Title: Proteome of mature ungerminated pollen from the heat-tolerant tomato cultivar Nagcarlang (1 to 216 of 3036)

This page covers mature, ungerminated pollen from Nagcarlang, a heat-tolerant tomato (Solanum lycopersicum) cultivar. It was collected for a study of how pollen from tolerant cultivars sustains tube initiation and early elongation at elevated temperature. The pollen grain is dehydrated and metabolically quiet until hydration triggers tube outgrowth.

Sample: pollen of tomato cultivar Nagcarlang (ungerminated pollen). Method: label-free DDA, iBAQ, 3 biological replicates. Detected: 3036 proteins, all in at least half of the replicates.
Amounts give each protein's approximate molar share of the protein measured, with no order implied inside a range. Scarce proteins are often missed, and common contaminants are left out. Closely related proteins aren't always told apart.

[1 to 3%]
Gene or accession,Protein,Matched species
A0A1J6L3S7,"Solyc02g089170.5.1 Alpha-1,4-glucan-protein synthase [udp-forming] 1 (AHRD V3.11 *** tr",Nicotiana attenuata
A0A2K3NI17,Solyc06g075290.4.1 Vicilin-like protein antimicrobial peptides 2-2-like protein (AHRD V3.3 *** A0A2K3NI17_TRIPR),Trifolium pratense
A0A2U1N934,"Solyc01g087070.4.1 ADP,ATP carrier protein, mitochondrial (AHRD V3.3 *** A0A2U1N934_ARTAN)",Artemisia annua
BVC80_8411g3,Solyc11g042850.2.1 Carbohydrate kinase PfkB (AHRD V3.3 *** A0A200QYA5_9MAGN),Macleaya cordata
CQW23_24761,Solyc05g054480.3.1 Actin (AHRD V3.3 *** A0A2G2VVS8_CAPBA),Capsicum baccatum
CTI12_AA598570,Solyc09g011790.3.1 PAR1-like protein (AHRD V3.3 *** A0A2U1KIG3_ARTAN),Artemisia annua
I3QHX5,Solyc12g098500.2.1 Adenosylhomocysteinase (AHRD V3.3 *** I3QHX5_NICBE),Nicotiana benthamiana
Solyc09g009260.3.1fructose-1,"Solyc09g009260.3.1 fructose-1,6-bisphosphate aldolase",
Solyc10g081510.2.1ethylene-responsivemet,Solyc10g081510.2.1 ethylene-responsive methionine synthase,
T459_15356,Solyc05g054060.3.1 UTP--glucose-1-phosphate uridylyltransferase (AHRD V3.3 *** A0A2G2ZK77_CAPAN),Capsicum annuum
T459_27594,Solyc05g005820.5.1 Glyceraldehyde-3-phosphate dehydrogenase (AHRD V3.11 *** tr,Capsicum annuum
T459_30447,Solyc12g044630.2.1 Profilin (AHRD V3.3 *** A0A1U8F126_CAPAN),Capsicum annuum

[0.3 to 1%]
Gene or accession,Protein,Matched species
A0A1Q3B532,Solyc04g150111.1.1 ozone-responsive stress-like protein (DUF1138) (AHRD V3.3 *** AT1G01170.2),Cephalotus follicularis
A0A1U8EL12,Solyc11g069097.2.1 Elongation factor 1-alpha (AHRD V3.11 *** tr,Capsicum annuum
A0A1U8ELT5,"Solyc11g072450.2.1 ATP synthase subunit d, mitochondrial (AHRD V3.3 *** A0A1U8ELT5_CAPAN)",Capsicum annuum
A0A1U8H1N3,Solyc09g065330.3.1 40S ribosomal protein S24 (AHRD V3.3 *** A0A1U8H1N3_CAPAN),Capsicum annuum
A0A2G2XRQ6,"Solyc04g045340.3.1 Phosphoglucomutase, cytoplasmic (AHRD V3.3 *** A0A2G2XRQ6_CAPBA)",Capsicum baccatum
A0A2G2YPH6,Solyc09g010100.3.1 Ribosomal protein S.1,Capsicum annuum
A0A2G3AT45,Solyc03g160700.1.1 Calpain-type cysteine protease DEK1 (AHRD V3.11 *-* tr,
A0A2G3ATV6,Solyc01g111540.4.1 Beta-galactosidase (AHRD V3.3 *** A0A2G3ATV6_CAPCH),
A0A2G3B1S6,Solyc11g005680.2.1 40S ribosomal protein S18 (AHRD V3.3 *** A0A2G3B1S6_CAPCH),
A0A2G3BI08,Solyc10g078630.2.1 40S ribosomal protein S28 (AHRD V3.3 *** A0A2G3BI08_CAPCH),
A0A2G3BT36,Solyc01g094400.3.1 Actin-depolymerizing factor (AHRD V3.3 *** A0A2G3BT36_CAPCH),
A0A2G3C3B1,Solyc07g066600.3.1 Phosphoglycerate kinase (AHRD V3.3 *** A0A2G3C3B1_CAPCH),
A0A2G3CI35,Solyc12g098490.2.1 Serine hydroxymethyltransferase (AHRD V3.3 *** A0A2G3CI35_CAPCH),
A0A2H4NB27,Solyc00g500358.1.1 ATP synthase subunit alpha (AHRD V3.3 *** A0A2H4NB27_SOLLC),
B2W3N0,Solyc01g068045.2.1 Ubiquitin (AHRD V3.11 *** tr,Pyrenophora tritici-repentis
BVC80_1183g72,Solyc09g061960.3.1 Late embryogenesis abundant protein (AHRD V3.3 --* A0A200PQ87_9MAGN),Macleaya cordata
BVC80_1711g26,Solyc10g085550.3.1 Enolase (AHRD V3.3 *** A0A200Q2G1_9MAGN),Macleaya cordata
BVC80_1835g620,Solyc11g073210.2.1 11-S seed storage protein (AHRD V3.3 *** A0A200R651_9MAGN),Macleaya cordata
BVC80_8939g12,Solyc05g012420.5.1 14-3-3 protein (AHRD V3.11 *** tr,Macleaya cordata
CHLNCDRAFT_59745,Solyc06g062800.5.1 Eukaryotic initiation factor 4A (ATP-dependent RNA helicase eIF4A) (AHRD V3.11 *** tr,Chlorella variabilis
CQW23_04465,Solyc03g031520.5.1 DNA-directed RNA polymerase subunit beta (AHRD V3.11 *-* tr,Capsicum baccatum
CQW23_06233,Solyc12g014180.2.1 Malate dehydrogenase (AHRD V3.3 *** A0A2G2X2U9_CAPBA),Capsicum baccatum
CQW23_12210,Solyc04g007550.4.1 ATP synthase subunit beta (AHRD V3.3 *** A0A2G2WS30_CAPBA),Capsicum baccatum
CQW23_20723,Solyc10g054910.1.1 Peptidyl-prolyl cis-trans isomerase (AHRD V3.3 *** A0A2G2W9L6_CAPBA),Capsicum baccatum
CQW23_27647,Solyc03g063150.3.1 L-ascorbate oxidase-like protein (AHRD V3.3 *** A0A2G2VEA3_CAPBA),Capsicum baccatum
CQW23_28683,Solyc12g055830.2.1 Soluble inorganic pyrophosphatase (AHRD V3.3 *** A0A2G2VH82_CAPBA),Capsicum baccatum
CTI12_AA335670,Solyc03g046320.5.1 Late embryogenesis abundant protein (LEA) family protein (AHRD V3.11 *** tr,Artemisia annua
CTI12_AA447570,Solyc05g005190.3.1 ADP-ribosylation factor (AHRD V3.3 *** A0A2U1LV56_ARTAN),Artemisia annua
KFL_001040130,Solyc01g099830.3.1 60S ribosomal protein L22 (AHRD V3.3 *** A0A1Y1HUA2_KLENI),Klebsormidium nitens
LOC101263224,Solyc07g007730.5.1 Defensin protein (AHRD V3.11 *** tr,Solanum lycopersicum
LOC107796541,Solyc02g067080.5.1 UDP-glucose 6-dehydrogenase (AHRD V3.11 *** tr,Nicotiana tabacum
M569_05625,Solyc04g011510.5.1 Triosephosphate isomerase (AHRD V3.11 *** tr,Genlisea aurea
O24106,Solyc10g051373.1.1 RNA-binding protein (AHRD V3.3 *-* O24106_NICGU),Nicotiana glutinosa
Os01g0840100,Solyc11g066060.4.1 70 kDa heat shock protein (AHRD V3.11 *** tr,Oryza sativa
RPS6a,Solyc12g096300.2.1 40S ribosomal protein S6 (AHRD V3.3 *** Q3HVK4_SOLTU),Solanum lycopersicum
Solyc01g099670.3.1meloidogyne-inducedgia,Solyc01g099670.3.1 meloidogyne-induced giant cell protein db212,
Solyc01g105810.4.1GDPdissociationinhibit,Solyc01g105810.4.1 GDP dissociation inhibitor,
Solyc02g089570.3.1stress-inducedproteinK,Solyc02g089570.3.1 stress-induced protein KIN2-like (AHRD V3.3 *** XP_004232116.1),
Solyc04g072047.1.1MALEGAMETOPHYTEDEFECTI,Solyc04g072047.1.1 MALE GAMETOPHYTE DEFECTIVE.1,
Solyc06g073190.3.1fructokinase2,Solyc06g073190.3.1 fructokinase 2,
Solyc06g075320.3.1vicilin-likeseedstorag,Solyc06g075320.3.1 vicilin-like seed storage protein isoform .1,
Solyc06g083610.3.1Lateembryogenesisabund,Solyc06g083610.3.1 Late embryogenesis abundant protein (LEA) family protein (AHRD V3.3 *** AT4G13230.1),
Solyc11g062190.2.1ADP,"Solyc11g062190.2.1 ADP,ATP carrier protein, mitochondrial (AHRD V3.3 *** A0A2G3CB84_CAPCH)",
Solyc11g068400.2.1Cytochromeb-.1,Solyc11g068400.2.1 Cytochrome b-.1,
Solyc12g010930.2.160SribosomalproteinL.1,Solyc12g010930.2.1 60S ribosomal protein L.1,
Solyc12g042920.2.1Cytochrome.1,Solyc12g042920.2.1 Cytochrome .1,
T459_03238,Solyc01g089970.3.1 Nucleoside diphosphate kinase (AHRD V3.3 *** A0A1U8EKT2_CAPAN),Capsicum annuum
T459_18183,Solyc06g075180.1.1 60S ribosomal protein L12 (AHRD V3.3 *** Q6RJY1_CAPAN),Capsicum annuum
T459_18724,Solyc07g006650.4.1 Xylose isomerase (AHRD V3.3 *** A0A1U8H8G3_CAPAN),Capsicum annuum
T459_25687,Solyc09g005720.3.1 60S ribosomal protein L23a (AHRD V3.3 *-* A0A2G2YLF5_CAPAN),Capsicum annuum
T459_25759,Solyc10g086190.3.1 Adenosine kinase (AHRD V3.3 *** A0A1U8FGB1_CAPAN),Capsicum annuum

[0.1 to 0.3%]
Id,Description,Organism
A0A1B3TP38,Solyc06g074670.4.1 UDP-apiose/UDP-xylose synthase (AHRD V3.3 *** A0A1B3TP38_SPIPO),Spirodela polyrhiza
A0A1Q3CAG2,"Solyc02g094440.4.1 Translocon-associated protein subunit beta (AHRD V3.3 *** A0A1Q3CAG2_CEPFO),Pfam:PF05753",Cephalotus follicularis
A0A1U8EPE0,Solyc01g010540.3.1 40S ribosomal protein S9 (AHRD V3.3 *** A0A1U8EPE0_CAPAN),Capsicum annuum
A0A1U8FJI2,Solyc09g091520.2.1 60S acidic ribosomal protein P0 (AHRD V3.3 *** A0A2G3CRU5_CAPCH),Capsicum annuum
A0A1U8FRG6,"Solyc02g094470.3.1 Phosphate carrier protein, mitochondrial (AHRD V3.3 *** A0A1U8FRG6_CAPAN)",Capsicum annuum
A0A1U8HB42,Solyc05g007560.3.1 60S ribosomal protein L34 (AHRD V3.3 *** A0A1U8HB42_CAPAN),Capsicum annuum
A0A200PUP4,Solyc12g056100.3.1 Ubiquitin-conjugating enzyme (AHRD V3.3 *** A0A200PUP4_9MAGN),Macleaya cordata
A0A2G2V878,"Solyc06g072510.4.1 Phosphate carrier protein, mitochondrial (AHRD V3.3 *** A0A2G2V878_CAPBA)",Capsicum baccatum
A0A2G2VEQ4,Solyc11g006690.1.1 40S ribosomal protein S17 (AHRD V3.3 *** A0A2G2VEQ4_CAPBA),Capsicum baccatum
A0A2G2WHB8,Solyc02g070340.3.1 40S ribosomal protein S4 (AHRD V3.3 *** A0A2G2WHB8_CAPBA),Capsicum baccatum
A0A2G2XQH2,"Solyc01g087120.3.1 ATP synthase subunit O, mitochondrial (AHRD V3.3 *** A0A2G2XQH2_CAPBA)",Capsicum baccatum
A0A2G2XR36,"Solyc01g060070.3.1 Outer envelope pore protein 16-2, chloroplastic (AHRD V3.3 *** A0A2G2XR36_CAPBA),Pfam:PF02466",Capsicum baccatum
A0A2G2XT48,"Solyc01g088480.3.1 UMP-CMP kinase (AHRD V3.3 *** A0A2G2XT48_CAPBA),Pfam:PF00406",Capsicum baccatum
A0A2G2Z7S9,Solyc06g082670.3.1 60S ribosomal protein L10 (AHRD V3.3 *** A0A2G2Z7S9_CAPAN),Capsicum annuum
A0A2G2Z8V1,Solyc01g094560.5.1 60S ribosomal protein L36 (AHRD V3.11 *-* tr,Capsicum annuum
A0A2G2ZPD5,Solyc04g074300.3.1 40S ribosomal protein S2 (AHRD V3.3 *** A0A2G2ZPD5_CAPAN),Capsicum annuum
A0A2G3AM54,Solyc08g007140.4.1 60S ribosomal protein L37a (AHRD V3.3 *** A0A2G3AM54_CAPAN),Capsicum annuum
A0A2G3AWT5,Solyc01g100380.4.1 Calreticulin (AHRD V3.3 *** A0A2G3AWT5_CAPCH),
A0A2G3AX04,Solyc12g096700.2.1 60S ribosomal protein L9 (AHRD V3.3 *** A0A2G3AX04_CAPCH),
A0A2G3B009,Solyc11g012110.2.1 60S ribosomal protein L6 (AHRD V3.3 *** A0A2G3B009_CAPCH),
A0A2G3B0P8,Solyc05g055640.4.1 60S ribosomal protein L38 (AHRD V3.3 *** A0A2G3B0P8_CAPCH),
A0A2G3B4E8,Solyc12g095760.2.1 Pyrophosphate--fructose 6-phosphate 1-phosphotransferase subunit alpha (AHRD V3.3 *** A0A2G3B4E8_CAPCH),
A0A2G3BMF7,Solyc12g011000.2.1 Citrate synthase (AHRD V3.3 *** A0A2G3BMF7_CAPCH),
A0A2G3BR90,Solyc01g005560.3.1 Isocitrate dehydrogenase,
A0A2G3BTN1,Solyc01g096580.3.1 40S ribosomal protein S20 (AHRD V3.3 *** A0A2G3BTN1_CAPCH),
A0A2G3BUT2,Solyc01g103220.3.1 Cytochrome c (AHRD V3.3 *** A0A2G3BUT2_CAPCH),
A0A2G3C780,Solyc04g150158.1.1 40S ribosomal protein S15a (AHRD V3.3 *** A0A2G3C780_CAPCH),
A0A2G3C8J0,Solyc06g063090.4.1 Alanine aminotransferase 2 (AHRD V3.3 *** A0A2G3C8J0_CAPCH),
A0A2G3CBN4,Solyc06g076970.4.1 Peptidyl-prolyl cis-trans isomerase (AHRD V3.11 *** tr,
A0A2G3CYL3,Solyc03g112360.1.1 60S ribosomal protein L27a (AHRD V3.3 *** A0A2G3CYL3_CAPCH),
A0A2G3D0S9,Solyc06g069090.3.1 40S ribosomal protein S7 (AHRD V3.3 *-* A0A2G3D0S9_CAPCH),
A0A2G3D4C4,Solyc10g052660.5.1 40S ribosomal protein S25 (AHRD V3.11 *-* tr,
A0A2G3D6Q0,Solyc02g082000.3.1 40S ribosomal protein S15 (AHRD V3.3 *** A0A2G3D6Q0_CAPCH),
A0A2G3DBH4,Solyc08g080170.3.1 3-hydroxy-3-methylglutaryl coenzyme A synthase (AHRD V3.3 *** A0A2G3DBH4_CAPCH),
A0A2G3DFT1,Solyc01g066360.3.1 Pectinesterase (AHRD V3.3 *** A0A2G3DFT1_CAPCH),
A0A2G3DGL0,Solyc01g097760.3.1 60S ribosomal protein L7a (AHRD V3.3 *** A0A2G3DGL0_CAPCH),
A0A2G3DIR8,Solyc01g068530.3.1 40S ribosomal protein S16 (AHRD V3.3 *** A0A2G3DIR8_CAPCH),
A0A2I4GN49,Solyc03g044210.5.1 vicilin-like seed storage protein isoform X1 (AHRD V3.11 *** tr,
A0A2K3LB43,Solyc09g008800.3.1 60S ribosomal protein l24-like (AHRD V3.3 *** A0A2K3LB43_TRIPR),Trifolium pratense
A0A2P6TCF4,Solyc11g072860.2.1 Histone H4 (AHRD V3.3 *-* F2E7L1_HORVV),Chlorella sorokiniana
AP22.17,Solyc02g085150.4.1 Late embryogenesis abundant (LEA) protein (AHRD V3.3 *** A0A1P8B7I6_ARATH),Arabidopsis thaliana
At5g15320,Solyc01g110540.3.1 ATP synthase E chain (AHRD V3.3 *** Q8GXE7_ARATH),Arabidopsis thaliana
B6SJA0,Solyc05g053670.3.1 60S ribosomal protein L13a (AHRD V3.3 *** B6SJA0_MAIZE),Zea mays
BVC80_1543g254,Solyc12g099260.2.1 Citrate synthase-like (AHRD V3.3 *** A0A200R252_9MAGN),Macleaya cordata
BVC80_1737g12,Solyc07g052350.3.1 Aconitate hydratase (AHRD V3.3 *** A0A200Q7Z0_9MAGN),Macleaya cordata
BVC80_1837g135,Solyc06g068700.4.1 Calreticulin/calnexin (AHRD V3.3 *** A0A200R3N5_9MAGN),Macleaya cordata
BVC80_723g17,Solyc03g093360.3.1 PLAT/LH2 domain (AHRD V3.3 *** A0A200QDT2_9MAGN),Macleaya cordata
BVC80_9099g164,Solyc06g008260.3.1 Ribosomal protein L14 (AHRD V3.3 *** A0A200PVX1_9MAGN),Macleaya cordata
BVRB_2g047840,Solyc07g032740.4.1 Aspartate aminotransferase (AHRD V3.3 *** A0A0J8BGE0_BETVU),Beta vulgaris
C2E21_4039,Solyc01g111760.4.1 Vacuolar ATP synthase subunit B (AHRD V3.3 *** A0A2P6TTB9_CHLSO),Chlorella sorokiniana
cMDH,Solyc01g090710.4.1 Malate dehydrogenase (AHRD V3.11 *** tr,Solanum lycopersicum
CQW23_01666,Solyc01g009100.5.1 60S ribosomal protein L30 (AHRD V3.11 *-* tr,Capsicum baccatum
CQW23_05531,Solyc06g005260.3.1 Glutaredoxin (AHRD V3.3 *** A0A2G2XHT5_CAPBA),Capsicum baccatum
CQW23_05939,Solyc02g088690.5.1 UDP-glucose 6-dehydrogenase (AHRD V3.11 *** tr,Capsicum baccatum
CQW23_05965,Solyc01g105060.3.1 3-hydroxyacyl-[acyl-carrier-protein] dehydratase FabZ (AHRD V3.3 *** A0A2G2X231_CAPBA),Capsicum baccatum
CQW23_08544,Solyc04g008810.3.1 40S ribosomal protein S26 (AHRD V3.3 *-* A0A2G2X986_CAPBA),Capsicum baccatum
CQW23_12762,Solyc05g052120.5.1 Pectinesterase (AHRD V3.11 *** tr,Capsicum baccatum
CQW23_16052,Solyc06g076870.5.1 60S acidic ribosomal protein P0 (AHRD V3.11 *** tr,Capsicum baccatum
CQW23_19335,Solyc08g041870.3.1 Aspartate aminotransferase (AHRD V3.3 *** A0A2G2W5G8_CAPBA),Capsicum baccatum
CQW23_19349,Solyc08g066360.3.1 Malic enzyme (AHRD V3.3 *** A0A2G2W5J3_CAPBA),Capsicum baccatum
CQW23_20102,Solyc01g097960.3.1 Late embryogenesis abundant protein D-34 (AHRD V3.3 *** A0A2G2W7N8_CAPBA),Capsicum baccatum
CQW23_21037,Solyc09g009390.3.1 Monodehydroascorbate reductase (AHRD V3.3 *** A0A2G2VWV8_CAPBA),Capsicum baccatum
CQW23_21676,Solyc09g057670.3.1 Peptidylprolyl isomerase (AHRD V3.3 *** A0A2G2VYT9_CAPBA),Capsicum baccatum
CQW23_21946,Solyc10g084350.2.1 60S ribosomal protein L4 (AHRD V3.3 *** A0A2G2VZK1_CAPBA),Capsicum baccatum
CQW23_22293,Solyc09g075120.3.1 UDP-glucuronic acid decarboxylase 4 (AHRD V3.3 *** A0A2G2W0G3_CAPBA),Capsicum baccatum
CQW23_23652,Solyc10g049890.3.1 D-3-phosphoglycerate dehydrogenase (AHRD V3.3 *** A0A2G2VSK7_CAPBA),Capsicum baccatum
CQW23_29527,Solyc12g099480.2.1 UDP-glucuronic acid decarboxylase 4 (AHRD V3.3 *** A0A2G2VJP5_CAPBA),Capsicum baccatum
CQW23_31199,Solyc03g097900.3.1 40S ribosomal protein S3a (AHRD V3.3 *** A0A2G2V880_CAPBA),Capsicum baccatum
CT0861_00845,Solyc06g075810.3.1 NADH-ubiquinone oxidoreductase subunit (AHRD V3.3 *** A0A166XFE7_9PEZI),Colletotrichum tofieldiae
CTI12_AA172900,Solyc04g064510.3.1 RAB GTPase (AHRD V3.3 *** A0A2U1PC99_ARTAN),Artemisia annua
CTI12_AA405340,Solyc04g081880.4.1 DNA/RNA-binding protein Alba-like protein (AHRD V3.3 *-* A0A2U1M9H1_ARTAN),Artemisia annua
D9U856,Solyc07g045350.4.1 Acetyl-CoA C-acetyltransferase (AHRD V3.3 *** D9U856_BACMN),Bacopa monnieri
DM860_004753,Solyc02g082830.3.1 Phosphoserine aminotransferase (AHRD V3.3 *** A0A328DLJ5_9ASTE),Cuscuta australis
F17A17.16,Solyc07g044870.5.1 Pectin lyase-like superfamily protein (AHRD V3.11 *** tr,Arabidopsis thaliana
F4IGR3,"Solyc11g067100.2.1 60S acidic ribosomal protein family (AHRD V3.3 *-* F4IGR3_ARATH),Pfam:PF00428",Arabidopsis thaliana
G5DXR5,Solyc04g011400.3.1 UDP-glucuronic acid decarboxylase (AHRD V3.3 *** G5DXR5_SILLA),Silene latifolia
KFL_004170070,Solyc03g078570.3.1 Rab family GTPase (AHRD V3.3 *** A0A1Y1IFP9_KLENI),Klebsormidium nitens
L195_g004884,Solyc03g118020.3.1 Nuclease domain-containing protein 1-like (AHRD V3.3 *** A0A2K3NZ95_TRIPR),Trifolium pratense
L195_g027041,Solyc02g067460.3.1 Mitochondrial outer membrane protein porin (AHRD V3.3 *** A0A2K3KY08_TRIPR),Trifolium pratense
LOC105047626,Solyc12g044720.2.1 60S ribosomal protein L28 (AHRD V3.3 *** B3TLS3_ELAGV),Elaeis guineensis
LOC105052579,Solyc01g100320.3.1 Disulfide-isomerase-like protein (AHRD V3.3 *** B3TLY7_ELAGV),Elaeis guineensis
LOC108994195,Solyc03g115110.4.1 ATP synthase subunit gamma (AHRD V3.3 *** A0A2I4EZN6_9ROSI),Juglans regia
LOC109005829,Solyc06g007670.4.1 60S ribosomal protein L5-like (AHRD V3.3 *** A0A2I4G950_9ROSI),Juglans regia
M569_12218,Solyc12g008630.2.1 Mitochondrial processing peptidase (AHRD V3.3 *** S8DRX8_9LAMI),Genlisea aurea
MPP,Solyc02g088700.4.1 Mitochondrial processing peptidase (AHRD V3.3 *** Q41444_SOLTU),Solanum lycopersicum
O65852,Solyc08g077920.3.1 Isocitrate dehydrogenase,Nicotiana tabacum
PFP-BETA,Solyc07g049280.3.1 Pyrophosphate--fructose 6-phosphate 1-phosphotransferase subunit beta (AHRD V3.3 *** A0A2G2Z2T1_CAPAN),Capsicum annuum
PGPS/D8,Solyc10g045580.1.1 Cytochrome c oxidase subunit 5C (AHRD V3.3 *** Q9ZTN1_PETHY),Petunia hybrida
Q10LN7,"Solyc01g099900.4.1 60S ribosomal protein L18, putative, expressed (AHRD V3.3 *** Q10LN7_ORYSJ)",Oryza sativa
Q201Z4,Solyc04g080850.3.1 Thioredoxin (AHRD V3.3 *** Q201Z4_9SOLN),Solanum lycopersicum
Q2VCJ5,Solyc08g074240.3.1 40S ribosomal protein S6 (AHRD V3.3 *** Q2VCJ5_SOLTU),Solanum lycopersicum
Q5I7K4,Solyc09g090610.3.1 Ribosomal protein L17 (AHRD V3.3 *** Q5I7K4_WHEAT),Triticum aestivum
Q5XPX5,Solyc04g071260.3.1 Actin (AHRD V3.3 *** Q5XPX5_SACOF),Saccharum officinarum
Q75G91,"Solyc07g041310.3.1 40S ribosomal protein S3, putative, expressed (AHRD V3.3 *** Q75G91_ORYSJ)",Oryza sativa
Q7XTK1,Solyc08g062920.3.1 elongation factor 2,Oryza sativa
Q9SFD2,Solyc12g006313.1.1 Pectin lyase-like superfamily protein (AHRD V3.3 *** Q9SFD2_ARATH),Arabidopsis thaliana
RPS13,Solyc05g051000.3.1 40S ribosomal protein S13 (AHRD V3.3 *** A0A2I0X2R1_9ASPA),Dendrobium catenatum
S8E0G1,Solyc01g008090.4.1 40S ribosomal protein S27 (AHRD V3.3 *** S8E0G1_9LAMI),Genlisea aurea
Solyc01g005620.3.1oxoglutarate/malatetra,Solyc01g005620.3.1 oxoglutarate/malate translocator,
Solyc01g056310.3.1anther-specificLAT51,Solyc01g056310.3.1 anther-specific LAT51,
Solyc01g080950.3.1lateembryogenesisabund,Solyc01g080950.3.1 late embryogenesis abundant protein 6-like (AHRD V3.3 *** XP_019068772.1),
Solyc01g099770.3.1meloidogyne-inducedgia,Solyc01g099770.3.1 meloidogyne-induced giant cell protein DB141,
Solyc02g065740.3.1alpha-1,"Solyc02g065740.3.1 alpha-1,4-glucan-protein synthase",
Solyc02g089580.3.1Lateembryogenesisabund,Solyc02g089580.3.1 Late embryogenesis abundant protein (LEA) family protein (AHRD V3.3 -** AT5G38760.1),
Solyc03g006170.4.1PollenallergenOlee.1,Solyc03g006170.4.1 Pollen allergen Ole e.1,
Solyc03g070390.3.1Alpha-1,"Solyc03g070390.3.1 Alpha-1,4-glucan-protein synthase [udp-forming].1",
Solyc03g097680.4.1Pyruvatedehydrogenase.,Solyc03g097680.4.1 Pyruvate dehydrogenase .1,
Solyc04g012120.3.1SIG514-3-3familyprotei,Solyc04g012120.3.1 SIG5 14-3-3 family protein,
Solyc04g051720.3.1Unknownprotein,Solyc04g051720.3.1 Unknown protein,
Solyc04g074510.3.1tft314-3-3,Solyc04g074510.3.1 tft3 14-3-3,
Solyc04g074910.3.140SribosomalproteinS.1,Solyc04g074910.3.1 40S ribosomal protein S.1,
Solyc05g005490.4.1carbonicanhydrase,Solyc05g005490.4.1 carbonic anhydrase,
Solyc05g008600.3.1ripeningregulatedprote,Solyc05g008600.3.1 ripening regulated protein (DDTFR6/A),
Solyc05g053300.3.1dihydrolipoamidedehydr,Solyc05g053300.3.1 dihydrolipoamide dehydrogenase precursor,
Solyc05g053555.1.1ribosomebiogenesisNEP1,Solyc05g053555.1.1 ribosome biogenesis NEP1-like protein (AHRD V3.3 *** AT1G63060.1),
Solyc06g005150.3.1ascorbateperoxidase,Solyc06g005150.3.1 ascorbate peroxidase,
Solyc06g007540.3.1Cytochromeb-.1,Solyc06g007540.3.1 Cytochrome b-.1,
Solyc06g008660.3.1majorpollenallergenOle,Solyc06g008660.3.1 major pollen allergen Ole e 6-like (AHRD V3.3 -** XP_019069903.1),
Solyc06g066440.3.1hexokinase2,Solyc06g066440.3.1 hexokinase 2,
Solyc06g067980.3.1repressedByRIM1.1,Solyc06g067980.3.1 repressed By RIM1.1,
Solyc06g072770.3.1Bindingpartnerofacd.1,Solyc06g072770.3.1 Binding partner of acd.1,
Solyc06g075260.3.1vicilin-likeseedstorag,Solyc06g075260.3.1 vicilin-like seed storage protein isoform .1,
Solyc06g083790.3.1succinylCoAligasebetas,Solyc06g083790.3.1 succinyl CoA ligase beta subunit,
Solyc08g066170.3.1earlynodulin-93-like(A,Solyc08g066170.3.1 early nodulin-93-like (AHRD V3.3 *** XP_019070841.1),
Solyc08g082820.4.1TOMBIPGRBCTomatoBiP(bi,Solyc08g082820.4.1 TOMBIPGRBC Tomato BiP (binding protein)/grp78,
Solyc09g009930.2.1Unknownprotein,Solyc09g009930.2.1 Unknown protein,
Solyc09g011800.3.1PA.1,Solyc09g011800.3.1 PA.1,
Solyc10g007270.4.1PollenallergenOlee.1,Solyc10g007270.4.1 Pollen allergen Ole e.1,
Solyc10g007480.4.1trifunctionalUDP-gluco,"Solyc10g007480.4.1 trifunctional UDP-glucose 4,6-dehydratase/UDP-4-keto-6-deoxy-D-glucose 3,5-epimerase/UDP-4-keto-L-rhamnose-reductase RH.1",
Solyc11g068510.2.1copperionbindingprotei,Solyc11g068510.2.1 copper ion binding protein (AHRD V3.3 *** AT2G27730.4),
Solyc12g015860.2.1farnesylpyrophosphates,Solyc12g015860.2.1 farnesyl pyrophosphate synthase,
Solyc12g015880.2.1Heatshockprotein90-1,Solyc12g015880.2.1 Heat shock protein 90-1,
Solyc12g055800.3.1vacuolarH+-ATPase.1,Solyc12g055800.3.1 vacuolar H+-ATPase .1,
T459_01017,Solyc08g075700.3.1 60S ribosomal protein L13 (AHRD V3.3 *** A0A1U8GMG9_CAPAN),Capsicum annuum
T459_03016,Solyc01g073740.4.1 Citrate synthase (AHRD V3.3 *** A0A2G3ALM4_CAPAN),Capsicum annuum
T459_03938,Solyc08g008340.4.1 Nucleoside diphosphate kinase (AHRD V3.3 *** A0A2G3AP96_CAPAN),Capsicum annuum
T459_07792,Solyc09g090140.5.1 Malate dehydrogenase (AHRD V3.11 *** tr,Capsicum annuum
T459_09985,Solyc03g019780.4.1 40S ribosomal protein SA (AHRD V3.3 *** A0A1U8G5B2_CAPAN),Capsicum annuum
T459_11824,Solyc03g044010.4.1 Mitochondrial outer membrane protein porin 2 (AHRD V3.3 *** A0A1U8GMQ6_CAPAN),Capsicum annuum
T459_12847,Solyc04g076790.3.1 Serine hydroxymethyltransferase (AHRD V3.3 *** A0A2G2ZR28_CAPAN),Capsicum annuum
T459_12874,Solyc04g077020.3.1 Tubulin alpha chain (AHRD V3.3 *** A0A1U8GD16_CAPAN),Capsicum annuum
T459_14900,Solyc05g051250.3.1 Glutamine synthetase (AHRD V3.3 *** A0A1U8GYF5_CAPAN),Capsicum annuum
T459_17586,Solyc12g040510.2.1 Guanine nucleotide-binding protein subunit beta-like protein (AHRD V3.3 *** A0A1U8FJH9_CAPAN),Capsicum annuum
T459_19665,Solyc07g009330.5.1 60S acidic ribosomal protein P3 (AHRD V3.11 *** tr,Capsicum annuum
T459_23235,Solyc05g052110.3.1 Pectinesterase (AHRD V3.3 *** A0A1U8GZ07_CAPAN),Capsicum annuum
T459_23664,Solyc09g048990.4.1 V-type proton ATPase subunit E (AHRD V3.3 *** A0A1U8E225_CAPAN),Capsicum annuum
T459_24665,Solyc10g006070.3.1 40S ribosomal protein S8 (AHRD V3.3 *-* A0A2G2YIY9_CAPAN),Capsicum annuum
T459_25303,Solyc10g086760.2.1 Tubulin beta chain (AHRD V3.3 *** A0A1U8EHY4_CAPAN),Capsicum annuum
T459_26081,Solyc10g083970.1.1 S-adenosylmethionine synthase (AHRD V3.3 *** A0A1U8EAC9_CAPAN),Capsicum annuum
T459_27492,Solyc05g006520.5.1 Pyruvate dehydrogenase E1 component subunit alpha (AHRD V3.11 *** tr,Capsicum annuum
T459_28669,Solyc06g011280.3.1 Elongation factor 1-gamma (AHRD V3.3 *** A0A2G2YHE8_CAPAN),Capsicum annuum
T459_32758,Solyc10g078620.1.1 40S ribosomal protein S5 (AHRD V3.3 *** A0A1U8EKR1_CAPAN),Capsicum annuum
T459_33160,Solyc11g072190.2.1 Elongation factor 1-beta (AHRD V3.3 *** A0A1U8EW17_CAPAN),Capsicum annuum

Profilin tops the list, and actin and actin-depolymerizing factor are also high, consistent with the actin reserves needed once the tube begins to grow. Glycolytic enzymes, a mitochondrial ADP/ATP carrier and ATP synthase subunits point to a grain ready for energy-demanding germination. Stress-associated proteins such as late embryogenesis abundant proteins, a KIN2-like protein and HSP70 are also present.